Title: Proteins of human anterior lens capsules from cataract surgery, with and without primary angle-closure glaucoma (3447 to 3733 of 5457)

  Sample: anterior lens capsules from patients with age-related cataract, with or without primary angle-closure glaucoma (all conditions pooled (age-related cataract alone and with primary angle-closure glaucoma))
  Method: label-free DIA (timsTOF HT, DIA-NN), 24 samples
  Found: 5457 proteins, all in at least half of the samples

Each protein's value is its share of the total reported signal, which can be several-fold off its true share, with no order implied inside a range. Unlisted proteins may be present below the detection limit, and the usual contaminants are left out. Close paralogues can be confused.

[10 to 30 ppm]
AAMP (Angio-associated migratory cell protein); AARS2 (Alanine--tRNA ligase, mitochondrial); ABCC1 (Multidrug resistance-associated protein 1); ACACA (Acetyl-CoA carboxylase 1); AGPS (Alkyldihydroxyacetonephosphate synthase, peroxisomal); AGTRAP (Type-1 angiotensin II receptor-associated protein); AIDA (Axin interactor, dorsalization-associated protein); AMPH (Amphiphysin); APOL1 (Apolipoprotein L1); ARAP1 (Arf-GAP with Rho-GAP domain, ANK repeat and PH domain-containing protein 1); ARB2A (Cotranscriptional regulator ARB2A); ARGLU1 (Arginine and glutamate-rich protein 1); ARPIN (Arpin); ARSD (Arylsulfatase D); ASCC1 (Activating signal cointegrator 1 complex subunit 1); ATP1A3 (Sodium/potassium-transporting ATPase subunit alpha-3); ATP6AP1 (V-type proton ATPase subunit S1).
ATRX (Transcriptional regulator ATRX); B3GALT6 (Beta-1,3-galactosyltransferase 6); B3GLCT (Beta-1,3-glucosyltransferase); BAZ1B (Tyrosine-protein kinase BAZ1B); BCAP29 (B-cell receptor-associated protein 29); BCR (Breakpoint cluster region protein); BMP3 (Bone morphogenetic protein 3); BPNT2 (Golgi-resident adenosine 3',5'-bisphosphate 3'-phosphatase); C8orf82 (UPF0598 protein C8orf82); CASP3 (Caspase-3); CCDC25 (Coiled-coil domain-containing protein 25); CCDC50 (Coiled-coil domain-containing protein 50); CCL18 (C-C motif chemokine 18); CCZ1B/CCZ1 (Vacuolar fusion protein CCZ1 homolog B); CES1P1 (Putative inactive carboxylesterase 4); CHKA (Choline kinase alpha); CHMP2B (Charged multivesicular body protein 2b).
CHUK (Inhibitor of nuclear factor kappa-B kinase subunit alpha); CIAO2A (Cytosolic iron-sulfur assembly component 2A); CNOT2 (CCR4-NOT transcription complex subunit 2); CNPY3 (Protein canopy homolog 3); COL6A2 (Collagen alpha-2(VI) chain); COL9A2 (Collagen alpha-2(IX) chain); COMMD2 (COMM domain-containing protein 2); COMMD4 (COMM domain-containing protein 4); CRELD1 (Protein disulfide isomerase CRELD1); CRNKL1 (Crooked neck-like protein 1); CSNK1A1 (Casein kinase I isoform alpha); CTPS1 (CTP synthase 1); CTSL (Procathepsin L); CUL4A (Cullin-4A); CYBC1 (Cytochrome b-245 chaperone 1); DAPK1 (Death-associated protein kinase 1); DCPS (m7GpppX diphosphatase).
DFFA (DNA fragmentation factor subunit alpha); DIS3 (Exosome complex exonuclease RRP44); DMXL1 (DmX-like protein 1); DNAJB4 (DnaJ homolog subfamily B member 4); DNAJC16 (DnaJ homolog subfamily C member 16); DNAJC19 (Mitochondrial import inner membrane translocase subunit TIM14); DOCK7 (Dedicator of cytokinesis protein 7); DPH1 (2-(3-amino-3-carboxypropyl)histidine synthase subunit 1); DPP9 (Dipeptidyl peptidase 9); DUSP12 (Dual specificity protein phosphatase 12); EEFSEC (Selenocysteine-specific elongation factor); EIF2A (Eukaryotic translation initiation factor 2A); EIF2B4 (Translation initiation factor eIF2B subunit delta); EMC4 (ER membrane protein complex subunit 4); EOGT (EGF domain-specific O-linked N-acetylglucosamine transferase); ERC1 (ELKS/Rab6-interacting/CAST family member 1); ERCC2 (General transcription and DNA repair factor IIH helicase subunit XPD).
ERGIC3 (Endoplasmic reticulum-Golgi intermediate compartment protein 3); EXD2 (Exonuclease 3'-5' domain-containing protein 2); EXTL2 (Exostosin-like 2); FASTKD5 (FAST kinase domain-containing protein 5, mitochondrial); FDX1 (Adrenodoxin, mitochondrial); FIBP (Acidic fibroblast growth factor intracellular-binding protein); FKBP15 (FK506-binding protein 15); FMC1 (Protein FMC1 homolog); FNDC3A (Fibronectin type-III domain-containing protein 3A); FRAS1 (Extracellular matrix organizing protein FRAS1); FTL (Ferritin light chain); GALNT17 (Polypeptide N-acetylgalactosaminyltransferase 17); GAPDHS (Glyceraldehyde-3-phosphate dehydrogenase, testis-specific); GAPVD1 (GTPase-activating protein and VPS9 domain-containing protein 1); GATAD2B (Transcriptional repressor p66-beta); GDE1 (Glycerophosphodiester phosphodiesterase 1); GGCX (Vitamin K-dependent gamma-carboxylase).
GHDC (GH3 domain-containing protein); GNB5 (Guanine nucleotide-binding protein subunit beta-5); GNG5B/GNG5 (Guanine nucleotide-binding protein G(I)/G(S)/G(O) subunit gamma-5B); GPHN (Gephyrin); GRWD1 (Glutamate-rich WD repeat-containing protein 1); GSK3B (Glycogen synthase kinase-3 beta); GSTT1 (Glutathione S-transferase theta-1); HDAC1 (Histone deacetylase 1); HGSNAT (Heparan-alpha-glucosaminide N-acetyltransferase); HLCS (Biotin--protein ligase); HSD17B7 (3-keto-steroid reductase/17-beta-hydroxysteroid dehydrogenase 7); HTT (Huntingtin); ICMT (Protein-S-isoprenylcysteine O-methyltransferase); IDUA (Alpha-L-iduronidase); IGFBP7 (Insulin-like growth factor-binding protein 7); IGHV3-64D (Immunoglobulin heavy variable 3-64D); IGKV1-9 (Immunoglobulin kappa variable 1-9).
IK (Protein Red); IL6ST (Interleukin-6 receptor subunit beta); INHBB (Inhibin beta B chain); ITM2C (Integral membrane protein 2C); KIDINS220 (Kinase D-interacting substrate of 220 kDa); KLC4 (Kinesin light chain 4); LAMA4 (Laminin subunit alpha-4); LATS1 (Serine/threonine-protein kinase LATS1); LGALS8 (Galectin-8); LGI2 (Leucine-rich repeat LGI family member 2); LOXL4 (Lysyl oxidase homolog 4); LRCH4 (Leucine-rich repeat and calponin homology domain-containing protein 4); LRRN2 (Leucine-rich repeat neuronal protein 2); LSM7 (U6 snRNA-associated Sm-like protein LSm7); LZTFL1 (Leucine zipper transcription factor-like protein 1); MAMDC2 (MAM domain-containing protein 2); MARCHF5 (E3 ubiquitin-protein ligase MARCHF5).
MCAM (Cell surface glycoprotein MUC18); MCM2 (DNA replication licensing factor MCM2); MCU (Calcium uniporter protein, mitochondrial); MEAK7 (MTOR-associated protein MEAK7); MECR (Enoyl-[acyl-carrier-protein] reductase, mitochondrial); MGMT (Methylated-DNA--protein-cysteine methyltransferase); MGST1 (Microsomal glutathione S-transferase 1); MIA3 (Transport and Golgi organization protein 1 homolog); MIPEP (Mitochondrial intermediate peptidase); MMP28 (Matrix metalloproteinase-28); MMS19 (MMS19 nucleotide excision repair protein homolog); MOCS2 (Molybdopterin synthase sulfur carrier subunit); MRPL15 (Large ribosomal subunit protein uL15m); MRPL23 (Large ribosomal subunit protein uL23m); MRPL35 (Large ribosomal subunit protein bL35m); MRPL48 (Large ribosomal subunit protein mL48); MRPS12 (Small ribosomal subunit protein uS12m).
MRPS30 (Large ribosomal subunit protein mL65); MRPS31 (Small ribosomal subunit protein mS31); MSRA (Mitochondrial peptide methionine sulfoxide reductase); MTIF2 (Translation initiation factor IF-2, mitochondrial); MYO1E (Unconventional myosin-Ie); NAA10 (N-alpha-acetyltransferase 10); NAA50 (N-alpha-acetyltransferase 50); NCK1 (SH2/SH3 adapter protein NCK1); NCKIPSD (NCK-interacting protein with SH3 domain); NCOA5 (Nuclear receptor coactivator 5); NDUFA3 (NADH dehydrogenase [ubiquinone] 1 alpha subcomplex subunit 3); NDUFAF1 (Complex I intermediate-associated protein 30, mitochondrial); NDUFAF7 (Protein arginine methyltransferase NDUFAF7, mitochondrial); NEU1 (Sialidase-1); NLRX1 (NLR family member X1); NMRAL1 (NmrA-like family domain-containing protein 1); NOP10 (H/ACA ribonucleoprotein complex subunit 3).
NR2C2 (Nuclear receptor subfamily 2 group C member 2); NSUN4 (5-cytosine rRNA methyltransferase NSUN4); NUDT12 (NAD-capped RNA hydrolase NUDT12); NUMB (Protein numb homolog); NUP160 (Nuclear pore complex protein Nup160); NUP35 (Nucleoporin NUP35); OCRL (Inositol polyphosphate 5-phosphatase OCRL); OSTF1 (Osteoclast-stimulating factor 1); OXA1L (Mitochondrial inner membrane protein OXA1L); P0DOX3 (Immunoglobulin delta heavy chain); PARP12 (Protein mono-ADP-ribosyltransferase PARP12); PAWR (PRKC apoptosis WT1 regulator protein); PBLD (Phenazine biosynthesis-like domain-containing protein); PCBP3 (Poly(rC)-binding protein 3); PCOLCE (Procollagen C-endopeptidase enhancer 1); PCTP (Phosphatidylcholine transfer protein); PEX12 (Peroxisome assembly protein 12).
PEX14 (Peroxisomal membrane protein PEX14); PEX5 (Peroxisomal targeting signal 1 receptor); PHF5A (PHD finger-like domain-containing protein 5A); PHYHIPL (Phytanoyl-CoA hydroxylase-interacting protein-like); PIGN (GPI ethanolamine phosphate transferase 1); PLCD1 (1-phosphatidylinositol 4,5-bisphosphate phosphodiesterase delta-1); PLPP1 (Phospholipid phosphatase 1); PLS1 (Plastin-1); PNKP (Bifunctional polynucleotide phosphatase/kinase); PNMA1 (Paraneoplastic antigen Ma1); PNPLA8 (Calcium-independent phospholipase A2-gamma); PODXL (Podocalyxin); POLR2H (DNA-directed RNA polymerases I, II, and III subunit RPABC3); PPIF (Peptidyl-prolyl cis-trans isomerase F, mitochondrial); PPOX (Protoporphyrinogen oxidase); PPP2R5A (Serine/threonine-protein phosphatase 2A 56 kDa regulatory subunit alpha isoform); PRKAB1 (5'-AMP-activated protein kinase subunit beta-1).
PRKCE (Protein kinase C epsilon type); PRNP (Major prion protein); PRP4K (Serine/threonine-protein kinase PRP4 homolog); PRPF3 (U4/U6 small nuclear ribonucleoprotein Prp3); PSAP (Prosaposin); PTK2 (Focal adhesion kinase 1); PTPRA (Receptor-type tyrosine-protein phosphatase alpha); PTPRF (Receptor-type tyrosine-protein phosphatase F); PXDN (Peroxidasin homolog); RAB27A (Ras-related protein Rab-27A); RAB3D (Ras-related protein Rab-3D); RABGEF1 (Rab5 GDP/GTP exchange factor); RABL6 (Rab-like protein 6); RAE1 (mRNA export factor RAE1); RALGAPA1 (Ral GTPase-activating protein subunit alpha-1); RBM17 (Splicing factor 45); RCC2 (Protein RCC2).
RETSAT (All-trans-retinol 13,14-reductase); RHBDD2 (Rhomboid domain-containing protein 2); RILPL1 (RILP-like protein 1); RNF123 (E3 ubiquitin-protein ligase RNF123); RNF170 (E3 ubiquitin-protein ligase RNF170); RNF20 (E3 ubiquitin-protein ligase BRE1A); RPLP2 (Large ribosomal subunit protein P2); RPRD1A (Regulation of nuclear pre-mRNA domain-containing protein 1A); RTCA (RNA 3'-terminal phosphate cyclase); SARM1 (NAD(+) hydrolase SARM1); SCAF4 (SR-related and CTD-associated factor 4); SCAMP1 (Secretory carrier-associated membrane protein 1); SCRN3 (Secernin-3); SEL1L (Protein sel-1 homolog 1); SELENOP (Selenoprotein P); SEPHS2 (Selenide, water dikinase 2); SERPINE3 (Serpin E3).
SESN3 (Sestrin-3); SFN (14-3-3 protein sigma); SLC25A13 (Electrogenic aspartate/glutamate antiporter SLC25A13, mitochondrial); SLC25A16 (Solute carrier family 25 member 16); SLC25A40 (Mitochondrial glutathione transporter SLC25A40); SLC27A4 (Long-chain fatty acid transport protein 4); SLC39A14 (Metal cation symporter ZIP14); SLTM (SAFB-like transcription modulator); SMCHD1 (Structural maintenance of chromosomes flexible hinge domain-containing protein 1); SOX2 (Transcription factor SOX-2); SPARCL1 (SPARC-like protein 1); SSH3 (Protein phosphatase Slingshot homolog 3); STAG1 (Cohesin subunit SA-1); STAM2 (Signal transducing adapter molecule 2); STAMBP (STAM-binding protein); STK3 (Serine/threonine-protein kinase 3); STON2 (Stonin-2).
STUB1 (E3 ubiquitin-protein ligase CHIP); STX8 (Syntaxin-8); STXBP5 (Syntaxin-binding protein 5); SURF1 (Surfeit locus protein 1); SYNGR3 (Synaptogyrin-3); SYNJ1 (Synaptojanin-1); SYNJ2BP (Synaptojanin-2-binding protein); SYVN1 (E3 ubiquitin-protein ligase synoviolin); TAB1 (TGF-beta-activated kinase 1 and MAP3K7-binding protein 1); TBL2 (Transducin beta-like protein 2); TCERG1 (Transcription elongation regulator 1); TGFB2 (Transforming growth factor beta-2 proprotein); THUMPD3 (tRNA (guanine(6)-N(2))-methyltransferase THUMP3); TIMM22 (Mitochondrial import inner membrane translocase subunit Tim22); TIMM29 (Mitochondrial import inner membrane translocase subunit Tim29); TM6SF1 (Transmembrane 6 superfamily member 1); TMED8 (Protein TMED8).
TMEM11 (Transmembrane protein 11, mitochondrial); TMEM192 (Transmembrane protein 192); TMEM263 (Transmembrane protein 263); TMLHE (Trimethyllysine dioxygenase, mitochondrial); TMUB1 (Transmembrane and ubiquitin-like domain-containing protein 1); TMX2 (Thioredoxin-related transmembrane protein 2); TNFRSF6B (Tumor necrosis factor receptor superfamily member 6B); TOR1B (Torsin-1B); TRADD (Tumor necrosis factor receptor type 1-associated DEATH domain protein); TRAPPC8 (Trafficking protein particle complex subunit 8); TRIOBP (TRIO and F-actin-binding protein); TRIP12 (E3 ubiquitin-protein ligase TRIP12); TRMT1L (tRNA (guanine(27)-N(2))-dimethyltransferase); TRMT5 (tRNA (guanine(37)-N(1))-methyltransferase); TSC22D1 (TSC22 domain family protein 1); TXLNA (Alpha-taxilin); UBR5 (E3 ubiquitin-protein ligase UBR5).
UNK (RING finger protein unkempt homolog); USE1 (Vesicle transport protein USE1); VLDLR (Very low-density lipoprotein receptor); VPS26C (Vacuolar protein sorting-associated protein 26C); VPS45 (Vacuolar protein sorting-associated protein 45); WASHC3 (WASH complex subunit 3); WDR20 (WD repeat-containing protein 20); WDR37 (WD repeat-containing protein 37); WDR48 (WD repeat-containing protein 48); WSCD2 (Sialate:O-sulfotransferase 2); WWOX (WW domain-containing oxidoreductase); XPOT (Exportin-T); ZC3H11A (Zinc finger CCCH domain-containing protein 11A); ZMYM4 (Zinc finger MYM-type protein 4); ZNF326 (DBIRD complex subunit ZNF326).